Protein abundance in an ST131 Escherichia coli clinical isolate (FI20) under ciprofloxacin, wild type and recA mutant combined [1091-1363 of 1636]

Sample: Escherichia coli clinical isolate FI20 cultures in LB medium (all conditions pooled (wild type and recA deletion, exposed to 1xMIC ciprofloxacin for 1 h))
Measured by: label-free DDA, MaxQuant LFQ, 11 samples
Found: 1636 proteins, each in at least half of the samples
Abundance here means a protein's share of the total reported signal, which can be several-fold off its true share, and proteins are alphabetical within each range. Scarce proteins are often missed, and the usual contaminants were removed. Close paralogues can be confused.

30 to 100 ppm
aas [ECFI20_02708]
acnA [ECFI20_01239]
amiA [ECFI20_02348]
amn [ECFI20_01895]
ampD [ECFI20_00117]
ampH [ECFI20_00346]
amyA [ECFI20_01844]
arcB [ECFI20_03068]
argE [ECFI20_03812]
argH [ECFI20_03815]
arnA [ECFI20_02186]
arnB [ECFI20_02184]
aroH [ECFI20_01614]
asmA [ECFI20_01972]
bamE [ECFI20_02524]
bioH [ECFI20_03263]
birA [ECFI20_03830]
blaEC [ECFI20_04025]
citE [ECFI20_00599]
cobA [ECFI20_03231]
corA [ECFI20_03671]
cueO [ECFI20_00131]
cysI [ECFI20_02632]
cysM [ECFI20_02336]
cytR [ECFI20_03789]
dacB [ECFI20_03039]
dcyD [ECFI20_01835]
dhbA [ECFI20_00576]
dkgA [ECFI20_02877]
dnaQ [ECFI20_00228]
dpiA [ECFI20_00603]
dsbG [ECFI20_00587]
ECFI20_00054 (Bis(5-nucleosyl)-tetraphosphatase, symmetrical)
ECFI20_00976 (Curved DNA-binding protein)
ECFI20_01878 (glyoxalase III, Hsp31 molecular chaperone)
ECFI20_02541 (predicted DNA-binding transcriptional regulator)
ECFI20_03376 (hypothetical protein)
ECFI20_03537 (Small heat shock protein IbpB)
eco [ECFI20_02131]
efeB [ECFI20_00996]
emtA [ECFI20_01154]
envC [ECFI20_03466]
epmB [ECFI20_04019]
FAZ83_00070 [ECFI20_02297]
FAZ83_00855 [ECFI20_02222]
FAZ83_00955 [ECFI20_02199]
FAZ83_01050 [ECFI20_02179]
FAZ83_01505 [ECFI20_02075]
FAZ83_02225 [ECFI20_01720]
FAZ83_02270 [ECFI20_01709]
FAZ83_02340 [ECFI20_01701]
FAZ83_02510 [ECFI20_01666]
FAZ83_02525 [ECFI20_01663]
FAZ83_03000 [ECFI20_01564]
FAZ83_03195 [ECFI20_01525]
FAZ83_03225 [ECFI20_01519]
FAZ83_03870 [ECFI20_02866]
FAZ83_04030 [ECFI20_02898]
FAZ83_04055 [ECFI20_02904]
FAZ83_04185 [ECFI20_02927]
FAZ83_04835 [ECFI20_03060]
FAZ83_04885 [ECFI20_03073]
FAZ83_04955 [ECFI20_03084]
FAZ83_04970 [ECFI20_03088]
FAZ83_05240 [ECFI20_02662]
FAZ83_05990 [ECFI20_02777]
FAZ83_06045 [ECFI20_02788]
FAZ83_06160 [ECFI20_02812]
FAZ83_06625 [ECFI20_00168]
FAZ83_06805 [ECFI20_00132]
FAZ83_07495 [ECFI20_02383]
FAZ83_07525 [ECFI20_02391]
FAZ83_08305 [ECFI20_02487]
FAZ83_08390 [ECFI20_00234]
FAZ83_08565 [ECFI20_00261]
FAZ83_09120 [ECFI20_00365]
FAZ83_09260 [ECFI20_03903]
FAZ83_09730 [ECFI20_04007]
FAZ83_09985 [ECFI20_00627]
FAZ83_10315 [ECFI20_00552]
FAZ83_10325 [ECFI20_00550]
FAZ83_10890 [ECFI20_03278]
FAZ83_11055 [ECFI20_03257]
FAZ83_11250 [ECFI20_03217]
FAZ83_11355 [ECFI20_03332]
FAZ83_11375 [ECFI20_03334]
FAZ83_11775 [ECFI20_03406]
FAZ83_12460 [ECFI20_00884]
FAZ83_12815 [ECFI20_04158]
FAZ83_13135 [ECFI20_04221]
FAZ83_13685 [ECFI20_01442]
FAZ83_14005 [ECFI20_01411]
FAZ83_14160 [ECFI20_03622]
FAZ83_14565 [ECFI20_03703]
FAZ83_14865 [ECFI20_01038]
FAZ83_14890 [ECFI20_01043]
FAZ83_15130 [ECFI20_00848]
FAZ83_15765 [ECFI20_02628]
FAZ83_16155 [ECFI20_04135]
FAZ83_16955 [ECFI20_00454]
FAZ83_17625 [ECFI20_00682]
FAZ83_17645 [ECFI20_00686]
FAZ83_17725 [ECFI20_00699]
FAZ83_18365 [ECFI20_01831]
FAZ83_19415 [ECFI20_03508]
FAZ83_19515 [ECFI20_00458]
FAZ83_19605 [ECFI20_00471]
FAZ83_20260 [ECFI20_01278]
FAZ83_20295 [ECFI20_01284]
FAZ83_20890 [ECFI20_01198]
FAZ83_21125 [ECFI20_00746]
FAZ83_21855 [ECFI20_03728]
FAZ83_22330 [ECFI20_03854]
FAZ83_22580 [ECFI20_02347]
FAZ83_23000 [ECFI20_02340]
FAZ83_23115 [ECFI20_03135]
FAZ83_23120 [ECFI20_03136]
FAZ83_23445 [ECFI20_01379]
FAZ83_23660 [ECFI20_00664]
FAZ83_24130 [ECFI20_01079]
FAZ83_24290 [ECFI20_03453]
FAZ83_25515 [ECFI20_03714]
fepC [ECFI20_00566]
fetA [ECFI20_00472]
fhuD [ECFI20_00160]
ftsI [ECFI20_00088]
fumD [ECFI20_01579]
gadC [ECFI20_01408]
ghrA [ECFI20_01006]
glcB [ECFI20_02837]
gloB [ECFI20_00225]
glpA [ECFI20_02168]
glpC [ECFI20_02171]
glrR [ECFI20_02457]
gltB [ECFI20_03070]
gntK [ECFI20_03286]
gsiB [ECFI20_00808]
helD [ECFI20_00941]
hemA [ECFI20_01168]
higA [ECFI20_01400]
hisD [ECFI20_01931]
hisF [ECFI20_01936]
hisH [ECFI20_01934]
hlyD [ECFI20_00771]
hmpA [ECFI20_02455]
hrpA [ECFI20_01343]
htpX [ECFI20_01737]
hybE [ECFI20_02857]
hypB [ECFI20_02600]
hypE [ECFI20_02604]
ilvA [ECFI20_03626]
ilvB [ECFI20_03526]
iscA [ECFI20_02431]
ispF [ECFI20_02621]
ispU [ECFI20_00182]
ldtD [ECFI20_00910]
ldtE [ECFI20_01582]
lolB [ECFI20_01167]
lpxB [ECFI20_00191]
malF [ECFI20_03897]
malT [ECFI20_03270]
matP [ECFI20_00935]
menD [ECFI20_02196]
mepA [ECFI20_02261]
metC [ECFI20_02871]
metH [ECFI20_03881]
metN [ECFI20_00211]
mglA [ECFI20_02066]
mgtA [ECFI20_04121]
mlc [ECFI20_01492]
mltB [ECFI20_02576]
moaC [ECFI20_00759]
mobA [ECFI20_03712]
msrA [ECFI20_04097]
mtfA [ECFI20_01887]
mtnN [ECFI20_00167]
murB [ECFI20_03829]
murG [ECFI20_00094]
murQ [ECFI20_02342]
mutM [ECFI20_03487]
nadD [ECFI20_00622]
nadK [ECFI20_02522]
nagC [ECFI20_00655]
nagE [ECFI20_00658]
nanR [ECFI20_03079]
nikE [ECFI20_03328]
nlpA [ECFI20_03513]
nudC [ECFI20_03855]
nuoA [ECFI20_02218]
opgB [ECFI20_04184]
pabB [ECFI20_01719]
panE [ECFI20_00399]
pbgA [ECFI20_02112]
pcm [ECFI20_02618]
pdxA [ECFI20_00057]
pdxK [ECFI20_02334]
plaP [ECFI20_01923]
plsC [ECFI20_02883]
pncA [ECFI20_01676]
pncC [ECFI20_02575]
ppk1 [ECFI20_02402]
pqiB [ECFI20_00930]
pqiC [ECFI20_00931]
pstB [ECFI20_03578]
purC [ECFI20_02387]
purD [ECFI20_03865]
purH [ECFI20_03866]
ratA [ECFI20_02526]
ravA [ECFI20_03600]
recG [ECFI20_03504]
recJ [ECFI20_02752]
recR [ECFI20_00451]
rep [ECFI20_03630]
rhlE [ECFI20_00773]
rlhA [ECFI20_01366]
rlmA [ECFI20_01730]
rluE [ECFI20_01115]
rnhB [ECFI20_00192]
rnt [ECFI20_01554]
rof [ECFI20_00198]
rpoN [ECFI20_03059]
rseP [ECFI20_00185]
rsmF [ECFI20_01745]
rsmJ [ECFI20_03339]
rssB [ECFI20_01195]
rutR [ECFI20_00990]
sapF [ECFI20_01253]
sbcB [ECFI20_01922]
sltY [ECFI20_04223]
smpB [ECFI20_02527]
sohB [ECFI20_01232]
spoT [ECFI20_03502]
srlD [ECFI20_02581]
sufC [ECFI20_01586]
tadA [ECFI20_02464]
tcdA [ECFI20_02683]
tdcA [ECFI20_02977]
tehB [ECFI20_01360]
tesA [ECFI20_00477]
thrB [ECFI20_00006]
treR [ECFI20_04119]
trkA [ECFI20_03146]
trmD [ECFI20_02515]
trmL [ECFI20_03459]
trpA [ECFI20_01217]
trpR [ECFI20_04224]
truA [ECFI20_02251]
truC [ECFI20_02659]
trxC [ECFI20_02489]
tusA [ECFI20_03318]
ubiB [ECFI20_03691]
ubiF [ECFI20_00646]
ubiH [ECFI20_02768]
ugpB [ECFI20_03301]
ulaR [ECFI20_04066]
uvrB [ECFI20_00754]
uvrD [ECFI20_03669]
uxaC [ECFI20_02953]
wzzE [ECFI20_03638]
yahK [ECFI20_00298]
ybgC [ECFI20_00707]
ybiV [ECFI20_00797]
ybjI [ECFI20_00823]
yecC [ECFI20_01833]
yegD [ECFI20_01978]
yhdE [ECFI20_03101]
yiaJ [ECFI20_03433]
yjjX [ECFI20_04226]
yqaB [ECFI20_02565]
ytfB [ECFI20_04083]
yvcK [ECFI20_00755]
zntA [ECFI20_03317]
znuA [ECFI20_01771]